Title: Tc00.1047053509287.50 – Glucose-6-phosphate 1-dehydrogenase in Trypanosoma cruzi

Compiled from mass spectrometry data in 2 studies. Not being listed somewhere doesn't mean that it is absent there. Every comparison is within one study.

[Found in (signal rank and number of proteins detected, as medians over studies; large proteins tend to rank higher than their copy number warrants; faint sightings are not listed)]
* cultured cells  #410 of 1900 (1 study)
* epimastigotes  #970 of 7500 (1 study)
* trypomastigotes  #940 of 3400 (1 study)
* amastigotes  #1100 of 4700 (1 study)